== TG 17:0_34:1 ==

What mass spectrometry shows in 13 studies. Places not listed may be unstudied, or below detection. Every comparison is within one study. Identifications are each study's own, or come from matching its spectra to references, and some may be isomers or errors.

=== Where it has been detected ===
- blood plasma (Homo sapiens) — 4 studies
- blood serum (Bos taurus) — 1 study
- melanoma xenograft tumor (Homo sapiens with Mus musculus) — 1 study
- blood serum (Homo sapiens) — 1 study
- umbilical cord blood plasma (Homo sapiens) — 1 study
- MCF-7 cells (Homo sapiens) — 1 study
- T-47D cells (Homo sapiens) — 1 study
- feces (Homo sapiens) — 1 study
- A549 cells (Homo sapiens) — 1 study
- bone marrow-derived macrophages (Mus musculus) — 1 study
- blood plasma (Mus musculus) — 1 study
- liver (Mus musculus) — 1 study

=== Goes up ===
- plasma of mice bearing A375 human melanoma xenografts | long-chain triglyceride ketogenic diet vs control diet | 1.7× (n=11)
- plasma of mice bearing WM3000 human melanoma xenografts | long-chain triglyceride ketogenic diet vs control diet | 2.2× (n=12)
- plasma of mice bearing WM3000 human melanoma xenografts | LCT-MCT ketogenic diet vs control diet | 1.9× (n=12)
- plasma of mice bearing WM47 human melanoma xenografts | long-chain triglyceride ketogenic diet vs control diet | 2.8× (n=7)
- plasma of mice bearing WM47 human melanoma xenografts | LCT-MCT ketogenic diet vs control diet | 1.9× (n=7)
- bone marrow-derived macrophages from male C57BL/6J mice | acetylated LDL preload vs untreated | 4.5× (n=4)
- bone marrow-derived macrophages from male C57BL/6J mice | TLR2 ligand (48 h) vs untreated | 2.5× (n=4)
- bone marrow-derived macrophages from male C57BL/6J mice | TLR3 ligand (48 h) vs untreated | 13× (n=4)
- bone marrow-derived macrophages from male C57BL/6J mice | TLR4 ligand (48 h) vs untreated | 34× (n=4); this study has 6 more such comparisons
- bone marrow-derived macrophages differentiated in culture from C57BL/6J mice | TLR2 ligand (24 h) vs untreated | 1.6× (n=4)
- bone marrow-derived macrophages differentiated in culture from C57BL/6J mice | TLR3 ligand (24 h) vs untreated | 1.9× (n=4)
- bone marrow-derived macrophages differentiated in culture from C57BL/6J mice | TLR4 ligand (24 h) vs untreated | 2.2× (n=4)
- bone marrow-derived macrophages differentiated in culture from C57BL/6J mice | TLR9 ligand (24 h) vs untreated | 1.8× (n=4); this study has 5 more such comparisons
- bone marrow-derived macrophages from C57BL/6J mice | TLR2 ligand (48 h) vs untreated, wild type | 4.1× (n=4)
- bone marrow-derived macrophages from C57BL/6J mice | TLR3 ligand (48 h) vs untreated, wild type | 5.7× (n=3)
- bone marrow-derived macrophages from C57BL/6J mice | TLR4 ligand (48 h) vs untreated, wild type | 14× (n=4)
- bone marrow-derived macrophages from C57BL/6J mice | TLR2 ligand (48 h) vs untreated, TRIF knockout | 3.4× (n=4); this study has 2 more such comparisons
- bone marrow-derived macrophages from C57BL/6J mice | TLR2 ligand (48 h) vs untreated | 4.3× (n=4)
- bone marrow-derived macrophages from C57BL/6J mice | TLR3 ligand (48 h) vs untreated | 19× (n=4)
- bone marrow-derived macrophages from C57BL/6J mice | TLR4 ligand (48 h) vs untreated | 22× (n=4)
- bone marrow-derived macrophages from C57BL/6J mice | TLR7 ligand (48 h) vs untreated | 18× (n=4); this study has 2 more such comparisons
- bone marrow-derived macrophages from C57BL/6J mice, wild-type | interferon-beta vs untreated | 2.1× (n=4)
- bone marrow-derived macrophages from C57BL/6J mice, wild-type | interferon-gamma vs untreated | 2.1× (n=4)
- bone marrow-derived macrophages from C57BL/6J mice, wild-type | TLR3 ligand vs untreated | 6.4× (n=4)
- bone marrow-derived macrophages from C57BL/6J mice, wild-type | TLR4 ligand vs untreated | 8.1× (n=4); this study has 4 more such comparisons
- human MCF-7 breast cancer cells | giredestrant plus palbociclib (7 days) vs DMSO | 2.1× (n=4)

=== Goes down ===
- human T-47D breast cancer cells | giredestrant plus palbociclib (7 days) vs DMSO | 1.6× (n=4)